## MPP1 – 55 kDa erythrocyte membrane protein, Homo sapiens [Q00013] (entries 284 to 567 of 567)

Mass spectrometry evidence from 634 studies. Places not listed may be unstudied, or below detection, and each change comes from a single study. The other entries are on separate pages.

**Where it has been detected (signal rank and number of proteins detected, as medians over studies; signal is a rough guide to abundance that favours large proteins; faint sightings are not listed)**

LS1034 cells: rank 3900 of 7900 (1 study)
craniopharyngioma: rank 3200 of 5300 (1 study)
umbilical vein endothelial cells: rank 3400 of 5900 (2 studies, 3200 to 3500)
mammary epithelial and breast cancer cell lines: rank 2900 of 4300 (1 study)
fibroblasts (Homo sapiens with Murine respirovirus): rank 3800 of 7300 (1 study)
fibroblasts: rank 3900 of 7300 (1 study)
memory T cells: rank 3400 of 5500 (1 study)
1321N1 cells: rank 4700 of 11000 (1 study)
tumor pericytes: rank 3400 of 5600 (1 study)
aortic endothelial cells: rank 4200 of 8600 (1 study)
SW480 cells: rank 4000 of 7700 (4 studies, 3300 to 4300)
BT-549 cells: rank 4000 of 7500 (1 study)
D283 Med cells: rank 4500 of 9600 (1 study)
osteoblasts: rank 3900 of 7100 (1 study)
astrocytes (Homo sapiens with Human immunodeficiency virus 1 with Severe acute respiratory syndrome coronavirus 2): rank 3500 of 5600 (1 study)
Burkitt lymphoma tumor: rank 3300 of 4900 (1 study)
Hs 578T cells: rank 3500 of 5500 (1 study)
BJ-5ta cells: rank 3800 of 6400 (1 study)
U2OS cells: rank 4100 of 7500 (6 studies, 2600 to 4700)
WM239A cells: rank 4000 of 7200 (1 study)
induced neurons: rank 4200 of 7800 (2 studies, 2600 to 5900)
MIA PaCa-2 cells: rank 4400 of 8600 (1 study)
U251 cells: rank 3500 of 5400 (3 studies, 2200 to 3500)
U-87 MG cells: rank 4300 of 7900 (2 studies, 3600 to 4900)
colon mucosa: rank 3400 of 4900 (1 study)
SKOV3-IP1 cells: rank 3800 of 6300 (1 study)
ovarian tumor: rank 4200 of 7300 (3 studies, 3600 to 4700)
HepG2 cells: rank 4400 of 8200 (9 studies, middle half 2200 to 4800)
glioma stem cells: rank 4500 of 8500 (2 studies, 2800 to 6100)
granulosa cells: rank 3700 of 5700 (1 study)
embryonic stem cells: rank 4600 of 8900 (1 study)
LPS141 cells: rank 4000 of 6600 (1 study)
pancreatic neuroendocrine neoplasm: rank 4100 of 7000 (1 study)
CA1 region of hippocampus: rank 3600 of 5300 (1 study)
EA.hy926 cells: rank 4400 of 7900 (2 studies, 3900 to 4800)
BE(2)-C cells: rank 4300 of 7400 (1 study)
PC-3 cells: rank 4400 of 7700 (2 studies, 3400 to 5300)
hepatic stellate cells: rank 4000 of 6400 (1 study)
RCC4 cells: rank 4000 of 6300 (1 study)
HT-1080 cells: rank 4600 of 8500 (2 studies, 4100 to 5100)
HFFF2 cells: rank 4100 of 6700 (1 study)
PNT1A cells: rank 3700 of 5300 (1 study)
HCT116 cells: rank 4700 of 8700 (3 studies, 4600 to 5400)
bone marrow mesenchymal stem cells: rank 4300 of 7100 (1 study)
HMy2.C1R cells: rank 4500 of 7700 (1 study)
iPSC-derived astrocytes: rank 4300 of 6900 (3 studies, 2700 to 4900)
astrocytes (Homo sapiens with Severe acute respiratory syndrome coronavirus 2): rank 3800 of 5600 (1 study)
foreskin fibroblasts: rank 4900 of 9000 (1 study)
pluripotent stem cells: rank 3900 of 5600 (1 study)
mesenchymal stem cells: rank 4400 of 7200 (2 studies, 4100 to 4700)
MelJuSo cells: rank 4200 of 6700 (1 study)
Calu-3 cells: rank 4500 of 7400 (1 study)
Calu-3 cells (Homo sapiens with Severe acute respiratory syndrome coronavirus 2): rank 4500 of 7400 (1 study)
giant cell tumor of bone cells: rank 4400 of 7000 (1 study)
1BR3-hTERT cells: rank 4500 of 7400 (1 study)
H441 cells: rank 4700 of 7700 (2 studies, 4300 to 5100)
MFM223 and MDA-MB-231 cells: rank 4400 of 6900 (1 study)
pancreatic cancer cells: rank 4500 of 7000 (2 studies, 3700 to 5200)
head and neck squamous cell carcinoma tumor: rank 5200 of 9200 (1 study)
A549 cells: rank 5200 of 9300 (3 studies, 4100 to 6100)
articular chondrocytes: rank 4600 of 7200 (1 study)
DLD-1 cells: rank 5300 of 9300 (2 studies, 4500 to 6000)
colon goblet cells: rank 4500 of 6800 (1 study)
lymphoma cell lines: rank 5300 of 9100 (1 study)
SK-MEL-147 cells: rank 5000 of 8000 (1 study)
MCF10A cells: rank 5100 of 8300 (2 studies, 4000 to 6200)
iPSC-derived dopaminergic neurons: rank 5300 of 8800 (1 study)
induced pluripotent stem cells: rank 5100 of 7900 (8 studies, middle half 4100 to 5500)
SW1990 cells: rank 4800 of 7000 (1 study)
osteosarcoma cells: rank 4900 of 7100 (1 study)
kidney tubular epithelial cells: rank 5600 of 9200 (1 study)
PSN1 cells: rank 5600 of 8900 (1 study)
A375 cells: rank 5300 of 8000 (2 studies, 5200 to 5400)
SK-N-BE(2) cells: rank 5200 of 7600 (1 study)
BLM cells: rank 5300 of 7700 (1 study)
ARPE-19 cells: rank 5500 of 8300 (1 study)
lentoid bodies: rank 5700 of 8700 (1 study)
A431 cells: rank 5400 of 7900 (1 study)
iPSC-derived cardiomyocytes: rank 6500 of 11000 (1 study)
embryoid bodies: rank 6100 of 9500 (1 study)
SEM cells: rank 5700 of 8100 (1 study)
KCNR cells: rank 5900 of 8700 (1 study)
SH-SY5Y cells: rank 6200 of 9400 (3 studies, 5500 to 6500)

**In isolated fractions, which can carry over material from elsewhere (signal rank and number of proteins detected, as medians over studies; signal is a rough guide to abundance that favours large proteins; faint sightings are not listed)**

red blood cells, membranes: rank 22 of 770 (2 studies, 21 to 23)
K562 cells, lysosomal insoluble fraction: rank 69 of 3600 (1 study)
red blood cells, membrane vesicles: rank 26 of 410 (1 study)
K562 cells, lysosomes: rank 95 of 3700 (1 study)
K562 cells, mitochondria: rank 120 of 3100 (1 study)
K562 cells, mitochondria insoluble fraction: rank 120 of 2700 (1 study)
PANC-1 cells, extracellular vesicles: rank 290 of 2500 (1 study)
K562 cells, mitochondria soluble fraction: rank 320 of 2200 (1 study)
Jurkat cells, extracellular vesicles: rank 460 of 4600 (1 study)
neuroblastoma xenograft, plasma membrane: rank 450 of 4300 (1 study)
HEK293T cells, extracellular vesicles: rank 450 of 4200 (1 study)
K562 cells, NP-40-soluble fraction: rank 660 of 5400 (1 study)
blood plasma, extracellular vesicles: rank 520 of 2500 (3 studies, 290 to 590)
breast adipose tissue, extracellular vesicles: rank 500 of 2300 (1 study)
ascites, extracellular vesicles: rank 620 of 2900 (1 study)
BEL-1 cells, cell surface: rank 550 of 2300 (1 study)
brain, sarkosyl-insoluble fraction: rank 600 of 2500 (1 study)
blood plasma, depleted of abundant proteins: rank 720 of 3500 (2 studies, 660 to 770)
KG-1a cells, SMA-resistant membranes: rank 630 of 2700 (1 study)
angular gyrus, sarkosyl-insoluble fraction: rank 1200 of 7500 (1 study)
brain white matter, myelin: rank 900 of 4600 (1 study)
frontal cortex, sarkosyl-insoluble fraction: rank 640 of 2100 (1 study)
A549 cells, early endosomes (Homo sapiens with Influenza A virus): rank 1300 of 7400 (1 study)
angular gyrus, Sarkosyl-soluble fraction: rank 1200 of 4000 (1 study)
A549 cells, late endosomes (Homo sapiens with Influenza A virus): rank 1700 of 7200 (1 study)
cerebral cortex, synaptoneurosomes: rank 1600 of 5400 (1 study)
LAPC-4 cells, extracellular vesicles: rank 1700 of 5600 (1 study)
cerebral cortex, microvessels: rank 1700 of 6100 (1 study)

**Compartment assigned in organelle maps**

plasma membrane: HFFF2 cells, HEK293 cells, iNeurons
cytosol (UniProt gives cell membrane and cell projection): NCI-H2009 cells, A549 cells

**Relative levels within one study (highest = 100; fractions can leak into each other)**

haematopoietic and lymphoid cancer cell lines 100, kidney cancer cell lines 49, skin cancer cell lines 47, central nervous system cancer cell lines 38, down to esophagus cancer cell lines 9
hCMEC/D3 cells plasma membrane 100, HBMEC/ciB cells plasma membrane 80, hCMEC/D3 cells crude membranes 50, HBMEC/ciB cells crude membranes 46
HCC1569 cells 100, BT-549 cells 88, HCC1187 cells 72, HCC1937 cells 55, down to MCF7 cells 23
MDA-MB-157 cells 100, HCC38 cells 65, SUM149PT cells 64, BT-20 cells 59, down to MCF7 cells 29
MDA-MB-231 cells 100, HCC2157 cells 53, BT-549 cells 52, HCC1937 cells 52, down to SUM185PE cells 35
Kupffer cells 100, liver sinusoidal endothelial cells 23, hepatic stellate cells 14, hepatocytes 2
foreskin fibroblasts 100, embryoid bodies 41, embryonic stem cells 37
embryoid bodies 100, foreskin fibroblasts 62, embryonic stem cells 57
BEL-1 cells cell surface 100, REH cells cell surface 42, TOM-1 cells cell surface 38, SUP-B15 cells cell surface 29, down to BV-173 cells cell surface 6
SET-2 cells 100, KG-1a cells 98, HEL92.1.7 cells 87, UT-7 cells 82, down to OCI-AML3 cells 3
SK-MEL-1 cells 100, SK-MEL-3 cells 73, SH-4 cells 49, G-361 cells 49, down to A375 cells 23
MOLT-13 cells 100, NALL-1 cells 95, RPMI-8402 cells 87, MHH-CALL-3 cells 65, down to MOLT-16 cells 14
TT cells 100, KYSE-270 cells 59, COR-L24 cells 9, SU.86.86 cells 1
Jurkat cells 100, HEK293T cells 45, SK-N-AS cells 27, CAL-33 cells 9
stromal vascular fraction 100, white adipose tissue 47, adipocytes 22
RPE1 cells 100, HEK293T cells 81, U2OS cells 66, HCT116 cells 30
HLF cells 100, HLE cells 94, SNU-387 cells 66, PLC/PRF/5 cells 48, down to PH5CH hepatocytes 7
K562 cells 100, Jurkat cells 26, NCI-H1975 cells 19, SK-MEL-2 cells 14, down to NCI-H2030 cells 3
PANC-1 cells 100, AsPC-1 cells 79, SW1990 cells 16, MIA PaCa-2 cells 12, down to Panc 10.05 cells 4
K562 cells 100, Jurkat cells 16, GAMG cells 15, HEK293 cells 7, down to MCF7 cells 1
HLF cells 100, HLE cells 94, SNU-387 cells 66, PLC/PRF/5 cells 48, down to PH5CM-LTb1 cells 6
SK-OV-3 cells 100, JHOC-5 cells 54, ES-2 cells 25, CaOV3 cells 21, down to OVSAHO cells 20
MOLM-16 cells 100, K562 cells 89, NOMO-1 cells 22

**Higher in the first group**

human 22Rv1 prostate cancer cells vs human RWPE-1 benign prostate epithelial cells | 22Rv1 prostate cancer cells vs benign RWPE-1 cells, both in MEM | 2.3-fold (n=3)
extracellular vesicles isolated from human amniotic fluid | term vs second trimester gestation | 2.6-fold (n=6)
primary human brain astrocytes cultured from healthy cortical tissue | HIV-1 and SARS-CoV-2 co-infection vs mock | 1.5-fold (n=3)
primary B cells isolated from human peripheral blood and cultured | EBV infection (4 days) vs uninfected | 1.9-fold (n=3)
primary B cells isolated from human peripheral blood and cultured | EBV infection (7 days) vs uninfected | 2.9-fold (n=3)
primary B cells isolated from human peripheral blood and cultured | EBV infection (14 days) vs uninfected | 2.4-fold (n=3)
primary B cells isolated from human peripheral blood and cultured | EBV infection (28 days) vs uninfected | 2.4-fold (n=3)
high-abundance-protein-depleted serum from adult humans | COVID-19 patients vs healthy controls | 1.7-fold (n=7)
engineered cardiac microtissues from human embryonic stem cell-derived cardiomyocytes and fibroblasts | hESC-macrophage engraftment vs no macrophages, day 3 | 2.7-fold (n=7)
engineered cardiac microtissues from human embryonic stem cell-derived cardiomyocytes and fibroblasts | hESC-macrophage engraftment vs no macrophages, day 14 | 1.6-fold (n=9)
cerebrospinal fluid from human donors | 0.1% blood spike-in vs no blood | 4.3-fold (n=4)
cerebrospinal fluid from human donors | 1% blood spike-in vs no blood | 20-fold (n=4)
adipocytes differentiated in culture from stromal vascular fraction cells of human subcutaneous adipose tissue | rosiglitazone vs solvent control | 1.8-fold (n=7)
embryoid bodies differentiated from human HS980 embryonic stem cells vs human HS980 embryonic stem cells | embryoid body differentiation vs undifferentiated stem cells | 1.7-fold (n=3)
FACS-sorted erythroid cells from in vitro differentiation of human CD34+ hematopoietic stem and progenitor cells | orthochromatic stage vs polychromatophilic stage | 1.6-fold (n=4)
human HCCLM3 hepatocellular carcinoma cells | TGFB1 (10 ng/mL, 48 h) vs untreated | 2.2-fold (n=3)
human HCT116 colorectal cancer cells | BRG1 knockout after 8 months vs early time point | 1.4-fold (n=2)
extracellular vesicles from human HEK-293T cells | TSPAN2 overexpression vs CD63 overexpression | 1.6-fold (n=3)
human HEK293T cells | MG132 vs DMSO in cysteine-free medium | 1.6-fold (n=4)
human HL-60 clone 15 cells | sodium butyrate (0.5 mM, 5 days) vs undifferentiated | 1.7-fold (n=4)
human HL-60 clone 15 cells | sodium butyrate plus IL-5 (5 days) vs undifferentiated | 1.6-fold (n=4)
human imBMEP-A immortalized bone marrow erythroid progenitor cells | day 7 vs day 0 of differentiation | 2.4-fold (n=8)
human hiPSC-derived Ngn2-induced neurons vs human hiPSCs | Ngn2-induced neurons (18 days) vs hiPSCs | 3-fold (n=2)
human iPSC-derived cells carrying doxycycline-inducible NGN2, cultured feeder-free | day 14 of neuronal induction vs undifferentiated iPSCs | 1.5-fold (n=3)
infrarenal abdominal aorta tissue from human adults | aneurysm tissue without thrombus vs control aorta | 11-fold (n=5)
human iPSC-derived endothelial cells vs human induced pluripotent stem cells | iPSC-derived endothelial cells (day 21) vs undifferentiated iPSCs | 1.9-fold (n=3)
human induced pluripotent stem cells differentiated into keratinocytes in culture | passage 0 vs day 17 of differentiation | 3.2-fold (n=5)
human Ff-I01 iPSCs differentiated into hepatocyte-like cells in 2D culture | day 4 of differentiation vs day 0 iPSCs | 1.5-fold (n=2)
human Ff-I01 iPSCs differentiated into hepatocyte-like cells in 2D culture | day 9 of differentiation vs day 0 iPSCs | 1.7-fold (n=3)
human Ff-I01 iPSCs differentiated into hepatocyte-like cells in 2D culture | day 11 of differentiation vs day 0 iPSCs | 1.8-fold (n=3)
human Ff-I01 iPSCs differentiated into hepatocyte-like cells in 2D culture | day 13 of differentiation vs day 0 iPSCs | 2.7-fold (n=3)
human Ff-I01 iPSCs differentiated into hepatocyte-like cells in 2D culture | day 21 of differentiation vs day 0 iPSCs | 2.2-fold (n=3)
monocyte-derived myeloid cells from healthy human blood donors vs monocytes from healthy human blood donors | M1 macrophages vs monocytes | 5.1-fold (n=3)
monocyte-derived myeloid cells from healthy human blood donors vs monocytes from healthy human blood donors | M2 macrophages vs monocytes | 4.3-fold (n=3)
primary human monocyte-derived macrophages differentiated in vitro from blood CD14+ monocytes | M2a (M-CSF, then IL-4 and IL-13) vs M1 (GM-CSF, then LPS and IFN-γ) | 3.1-fold (n=4)
primary human monocyte-derived macrophages differentiated in vitro from blood CD14+ monocytes | M2c (M-CSF, then IL-10) vs M1 (GM-CSF, then LPS and IFN-γ) | 3-fold (n=4)
hSYN1::dTomato-positive cells FACS-sorted from telencephalic organoids grown from human H9 dual reporter stem cells | day 120 vs day 40 in hSYN1::dTomato+ neurons | 1.5-fold (n=3)
human OCI-Ly18 diffuse large B cell lymphoma cells | EZH2 inhibitor vs DMSO | 2.4-fold (n=4)
human OCI-Ly18 diffuse large B cell lymphoma cells | DOT1L inhibitor plus EZH2 inhibitor vs DMSO | 2-fold (n=4)
human OCI-Ly8 diffuse large B cell lymphoma cells | EZH2 inhibitor vs DMSO | 1.6-fold (n=4)
human OCI-Ly8 diffuse large B cell lymphoma cells | DOT1L inhibitor plus EZH2 inhibitor vs DMSO | 1.6-fold (n=4)
erythrocyte membrane vesicles from human donor erythrocytes, purified by ultracentrifugation on a citrate cushion | blood frozen at -80 °C for 21 days vs fresh, ultracentrifuged vesicles | 3.1-fold (n=3)
human ReNcell neural stem cells differentiated into neurons | day 18 vs day 0 of neuronal induction, 2D culture | 1.5-fold (n=2)
human ReNcell neural stem cells differentiated into neurons | day 8 vs day 0 of neuronal induction, 3D culture | 1.4-fold (n=2)
human ReNcell neural stem cells differentiated into neurons | day 18 vs day 0 of neuronal induction, 3D culture | 1.7-fold (n=2)
human induced pluripotent stem cell-derived retinal pigment epithelium monolayers | 12 h after enzymatic dissociation vs undissociated monolayer | 1.3-fold (n=3)
human induced pluripotent stem cell-derived retinal pigment epithelium monolayers | 48 h after enzymatic dissociation vs undissociated monolayer | 1.9-fold (n=3)
human RPE1 cells arrested in G1 with palbociclib | enlarged cells vs contact-inhibited cells, both in palbociclib for 6 days | 1.6-fold (n=3)
full-thickness skin biopsies from leg wounds of healthy older adults | 2 days after wounding vs 1 day after wounding | 2-fold (n=14)
full-thickness skin biopsies from leg wounds of healthy older adults | 7 days after wounding vs 1 day after wounding | 1.9-fold (n=14)
sonicate fluid from arthroplasty components removed at revision surgery from people | periprosthetic joint infection vs non-infectious arthroplasty failure | 1.6-fold (n=24)
human SUM159 breast cancer cells | MZ1-resistant vs parental | 5.5-fold (n=4)
human naive pluripotent stem cells differentiated in 2D culture toward trophectoderm | 2% DMSO vs N2B27 medium without DMSO | 1.6-fold
extracellular vesicles from human U266 multiple myeloma cells vs extracellular vesicles from human MM.1s multiple myeloma cells | U266 EVs vs MM.1s EVs | 4.3-fold (n=3)
culture supernatant of human U937 cells | TNF plus Smac mimetic plus IDN-6556 (7 h) vs untreated | quantified only in necroptosis 7h (n=4)
tissue-engineered human veins | reconditioning with whole blood vs decellularized | 3.6-fold (n=15)

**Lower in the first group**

human 1BR3-hTERT immortalized fibroblasts | 6 Gy irradiation (48 h) vs untreated, in PBRM1 knockout cells | 1.3-fold (n=2)
adrenal gland tissue from children | adrenocortical tumour vs normal adrenal tissue | 1.9-fold (n=32)
chromatin fraction of human BLaER1 cells | ML-792 (SUMOi) vs DMSO, 24 h after induction | 2.8-fold (n=3)
brain tissue from human donors | c9+FTLD-TDP vs healthy control | 2.3-fold (n=10)
surgically resected breast tissue from patients with triple-negative breast cancer | triple-negative breast tumor vs matched adjacent non-tumor tissue | 2.4-fold (n=9)
colon tissue from colorectal cancer patients | colorectal cancer tumor vs adjacent normal tissue | 1.5-fold (n=45)
CT5-3hTERT cancer-associated fibroblast spheroids | everolimus vs DMSO | 1.9-fold (n=3)
laser-microdissected epithelial cells from human fallopian tube lesions and high-grade serous carcinoma | invasive carcinoma vs FOXJ1-negative epithelium | 1.8-fold (n=6)
frontal cortex tissue homogenates from human donors | Alzheimer's disease (Braak 4-6) vs non-demented controls (Braak 0-3) | 1.6-fold (n=30)
human HEK293 cells | COX6B1 knockout vs wild type | 1.7-fold (n=3)
human HEK293 cells | SDHA knockout vs control | 1.8-fold (n=3)
human HEK293 wild-type cells | hypoxia (1% O2, 1 week) vs normoxia (21% O2) | 2.1-fold (n=3)
human HEK293T cells | NDUFAF1 knockout vs wild type | 1.5-fold (n=3)
hepatic progenitor cells (day 9 of differentiation) derived from human embryonic stem cells | HNF4A DNA-binding domain deletion vs wild type, at day 9 | quantified only in Day 9 WT (n=4)
hepatic progenitor cells (day 9 of differentiation) derived from human embryonic stem cells | HNF4A SUMO consensus motif mutant (K365R, D367A) vs wild type, at day 9 | 1.7-fold (n=4)
human HMC3 microglial cells | Torin2 (24 h) vs DMSO | 1.7-fold (n=3)
human Huh7 cells | 10 µM DUBTAC A1 (48 h) vs DMSO | 1.5-fold (n=3)
ileal biopsies from patients with Crohn's disease | ulcer edge vs paired non-involved tissue | 1.7-fold (n=8)
proliferative early-passage human IMR90 lung fibroblasts | serum starvation (0.01% FBS, 1 day) vs complete medium | 1.5-fold (n=3)
H9 human embryonic stem cells differentiating into induced neurons by NGN2 induction | day 1 vs day 0 of neuronal differentiation | 1.8-fold (n=2)
H9 human embryonic stem cells differentiating into induced neurons by NGN2 induction | day 2 vs day 0 of neuronal differentiation | 2-fold (n=2)
H9 human embryonic stem cells differentiating into induced neurons by NGN2 induction | day 4 vs day 0 of neuronal differentiation | 2-fold (n=2)
H9 human embryonic stem cells differentiating into induced neurons by NGN2 induction | day 6 vs day 0 of neuronal differentiation | 1.8-fold (n=2); this study has 2 more such comparisons
human induced pluripotent stem cells differentiated into keratinocytes in culture | day 17 of differentiation vs day 0 | 3.1-fold (n=5)
human KOLF2.1J iPSCs differentiated into neurons in culture | day 3 of neuronal differentiation vs undifferentiated iPSCs | 1.6-fold (n=5)
human KOLF2.1J iPSCs differentiated into neurons in culture | day 7 of neuronal differentiation vs undifferentiated iPSCs | 3-fold (n=5)
human K029A melanoma cells | chronic BRAF-inhibitor resistant vs parental, both DMSO-treated | 4.2-fold (n=3)
lysosomes isolated by Lyso-IP from human K562 CRISPRi cells (total lysosomal extract) | ATP6V1E1 knockdown vs non-targeting control | 2.6-fold (n=3)
human K562 chronic myeloid leukemia cells and their imatinib-resistant derivative ImR | imatinib-resistant ImR vs parental K562, both drug-free | 1.3-fold (n=4)
immortalized human KM155C25 skeletal muscle satellite cells | differentiation day 1 (24 h) vs proliferating myoblasts (day -1) | 1.4-fold (n=3)
RNA-crosslinked protein interphase (OOPS) from human KU812 cells | RUNX1 depletion vs control | 1.6-fold (n=3)
human LNCaP prostate cancer cells vs human RWPE-1 benign prostate epithelial cells | LNCaP prostate cancer cells vs benign RWPE-1 cells, both in MEM | quantified only in RWPE-1 MEM (n=3)
lung tissue of non-small cell lung cancer patients | lung tumor vs normal tumor-adjacent tissue | 1.7-fold (n=25)
WHO grade I meningioma tumour tissue from patients | formalin-fixed paraffin-embedded vs fresh frozen preservation | 1.7-fold (n=8)
extracellular vesicles secreted by human MOLM-14 acute myeloid leukemia cells | 100 nM crenolanib vs DMSO control | 1.3-fold (n=3)
surface proteins of human monocyte-derived macrophages differentiated in culture from CD14+ blood monocytes | interleukin-4 (M2a polarisation) vs M-CSF-only control | 1.7-fold (n=2)
in vitro polarized macrophages derived from blood monocytes of healthy donors | M1 polarization (LPS + IFN-gamma) vs M2 polarization (IL-4 + IL-13) | 2.7-fold (n=3)
primary human myotubes differentiated in culture from skeletal muscle myoblasts in serum-free medium | day 10 vs day 1 of differentiation, without IGF1 | 3.1-fold (n=4)
human PC3 cells | compound T (48 h) vs DMSO | 1.6-fold (n=3)
in vitro differentiated human SGBS adipocytes | 10 µM TCBPA vs DMSO (4 days) | 1.6-fold (n=4)
in vitro differentiated human SGBS adipocytes | 10 µM TBBPA vs DMSO (8 days) | 1.9-fold (n=4)
human SK-HEP-1 hepatocellular carcinoma cells | 3D culture vs 2D culture | 1.8-fold (n=4)
human SK-N-BE2 neuroblastoma cells expressing Cas9 | MPP8 knockout vs non-targeting control | quantified only in NTC control (n=3)
human SW1222 colorectal cancer cells | acidic pH 6.4 vs pH 7.4, both in hypoxia | 1.6-fold (n=3)
human SW620 colorectal adenocarcinoma cells vs human SW480 colorectal adenocarcinoma cells | SW620 vs SW480 cells | 4.3-fold (n=3)
in vitro stimulated primary human T cells | chronic vs acute stimulation at day 8 | 1.8-fold (n=3)
uterine fibroid tissue from women undergoing surgery vs uterine myometrium tissue from women undergoing surgery for uterine fibroids | fibroid vs myometrium | 1.4-fold (n=39)
human VCaP prostate cancer cells after 2 days in hormone-deprived medium | 1 nM R1881 for 28 h vs DMSO | 1.6-fold (n=3)

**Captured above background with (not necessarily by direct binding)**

PhastID proximity-labeling streptavidin pull-downs from human A549 cells | KRAS G12D PhastID pull-down vs no-bait control | 3.2-fold (n=3)
streptavidin pull-downs of biotinylated proteins from CD9-knockout human A549 lung epithelial cells | CD9-TurboID vs cytosolic TurboID, 30 min biotin | quantified only in CD9 uninfected 30 min (n=3)
streptavidin pull-downs of biotinylated proteins from CD9-knockout human A549 lung epithelial cells | CD9-TurboID vs cytosolic TurboID, 60 min biotin | quantified only in CD9 uninfected 60 min (n=3)
streptavidin pull-downs of biotinylated proteins from CD9-knockout human A549 lung epithelial cells | CD9-TurboID vs cytosolic TurboID, 240 min biotin | quantified only in CD9 uninfected 240 min (n=3)
GFP-Trap pull-downs from the cytosolic fraction of human Hap1 cells | STG-p62 pull-down vs p62 knockout pull-down | 2.5-fold (n=3)
streptavidin pull-downs from human HEK293 cells | EHMT2-BirA*Flag pull-down vs BirA*Flag alone | 4.4-fold (n=3)
streptavidin pull-downs of biotinylated proteins from human HEK-293T cells expressing BioID2 | BioID2-MAP4K4 (N-terminal fusion) pull-down vs BioID2 alone | quantified only in N-term MAP4K4 (n=3)
BioID streptavidin pull-downs from human HEK293T cells | TRMT112-BirA* pull-down vs BirA* alone | 2.8-fold (n=5)
anti-HA pull-downs from human HEK293T cells | HA-NS1 (F103/M106, G184) pull-down vs untransfected control | quantified only in NS1 FM/G (n=4)
acyl-biotin exchange pull-downs from human HEK293T cells | with hydroxylamine vs without hydroxylamine | 9.2-fold (n=2)
Af1521 macrodomain pull-downs from human HEK293T cells expressing YFP-PARP14 vs empty control-bead pull-downs from human HEK293T cells expressing YFP-PARP14 | Af1521 beads vs empty beads, with wild-type PARP14 expressed | 7.1-fold (n=5, technical repeats)
Af1521 macrodomain pull-downs from human HEK293T cells expressing YFP-PARP14 vs empty control-bead pull-downs from human HEK293T cells expressing YFP-PARP14 | Af1521 beads vs empty beads, with macrodomain 1 mutant PARP14 expressed | 8.2-fold (n=5, technical repeats)
streptavidin pull-downs of biotinylated proteins from human HEK-293T cells transduced with lentiviral constructs | TurboID::SQSTM1 pull-down vs TurboID alone | 5.5-fold (n=4)
streptavidin pull-downs of biotinylated proteins from human HMC-1.2 mast cell leukemia cells expressing IRE1β-TurboID vs streptavidin pull-downs of biotinylated proteins from human HMC-1.2 mast cell leukemia cells expressing V5-TurboID | IRE1β-TurboID vs V5-TurboID control, both with DMSO | 2.1-fold (n=3)
streptavidin pull-downs of biotin-labelled proteins from MALT1-knockout Jurkat cells reconstituted with UltraID constructs | UltraID-MALT1 wild type vs UltraID-P2A-MALT1 control | 4.4-fold (n=3)

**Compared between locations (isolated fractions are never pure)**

Homo sapiens extracellular vesicles | adipocyte-fraction EVs vs stromal vascular fraction EVs | 2.5-fold higher (n=11)
Homo sapiens | primary adipocytes vs stromal vascular fraction | 4.5-fold lower (n=7)
Homo sapiens | blood outgrowth endothelial cells vs umbilical vein endothelial cells, both untreated | 1.8-fold higher (n=3)
Homo sapiens cardiac progenitor cells extracellular vesicles | P1 subpopulation vs unfractionated bulk sEVs | 4.6-fold higher (n=4)
Homo sapiens | foreskin fibroblasts vs H9 embryonic stem cells | 2.7-fold higher (n=3)
Homo sapiens HBMEC/ciB cells | plasma membrane vs crude membrane in HBMEC/ciB cells | 1.7-fold higher (n=3)
Homo sapiens hCMEC/D3 cells | plasma membrane vs crude membrane in hCMEC/D3 cells | 1.9-fold higher (n=3)
Homo sapiens | immortalized HCMEC/D3 cells vs primary HBMVEC | 1.9-fold higher (n=3)
Homo sapiens | HepG2 cells vs PH5CH hepatocytes | 3.7-fold higher (n=3)
Homo sapiens | HLE cells vs PH5CH hepatocytes | 12-fold higher (n=3)
Homo sapiens | HUVECs vs iPSCs | 2.3-fold higher (n=3)
extracellular vesicles from conditioned medium of human Jurkat cells | 30,000 g pellet vs 10,000 g pellet | 1.7-fold higher (n=3)
extracellular vesicles from conditioned medium of human Jurkat cells | 100,000 g pellet vs 10,000 g pellet | 2.2-fold higher (n=3)
Homo sapiens | liver sinusoidal endothelial cells vs hepatocytes | 11-fold higher (n=3)
Homo sapiens | red blood cells vs dermal interstitial fluid | quantified only in red blood cells (n=5)

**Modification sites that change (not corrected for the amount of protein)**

S110 phosphorylation (Q00013): washed blood platelets from healthy adult volunteers | CRP-XL (10 µg/ml, 5 min) vs resting | 1.4-fold higher (n=5)
S110 phosphorylation (Q00013): human cardiac myocytes (HCM) in culture | 10% serum (10 min) vs untreated | 1.7-fold higher (n=4)
S110 phosphorylation (Q00013): human DLD-1 cells | 10% serum (10 min) vs untreated | 2-fold lower (n=4)
S110 phosphorylation (Q00013): human PANC-1 pancreatic carcinoma cells | vvDD-IL2 vaccinia virus infection vs mock | 1.6-fold lower (n=4)
S241 phosphorylation (Q00013): human cardiac myocytes (HCM) in culture | 10% serum (10 min) vs untreated | 3.2-fold lower (n=4)
S243 phosphorylation (Q00013): washed blood platelets from healthy adult volunteers | CRP-XL (10 µg/ml, 5 min) vs resting | 1.9-fold lower (n=5)
S243 phosphorylation (Q00013): human cardiac myocytes (HCM) in culture | 10% serum (10 min) vs untreated | 5.5-fold lower (n=4)
S243 phosphorylation (Q00013): human DLD-1 cells | 10% serum (10 min) vs untreated | 3.7-fold lower (n=4)
S243 phosphorylation (Q00013): human MIA PaCa-2 cells | 10% serum (10 min) vs untreated | 19-fold lower (n=4)
S260 phosphorylation (Q00013): washed blood platelets from healthy adult volunteers | CRP-XL (10 µg/ml, 5 min) vs resting | 1.6-fold lower (n=5)
S57 phosphorylation (Q00013): washed blood platelets from healthy adult volunteers | CRP-XL (10 µg/ml, 5 min) vs resting | 2.2-fold lower (n=5)
S57 phosphorylation (Q00013): human cardiac myocytes (HCM) in culture | 10% serum (10 min) vs untreated | 1.6-fold lower (n=4)
T403 phosphorylation (Q00013): washed blood platelets from healthy adult volunteers | CRP-XL (10 µg/ml, 5 min) vs resting | 1.5-fold higher (n=5)
T407 phosphorylation (Q00013): FACS-sorted erythroid cells from in vitro differentiation of human CD34+ hematopoietic stem and progenitor cells | orthochromatic stage vs polychromatophilic stage | 3.6-fold higher (n=4)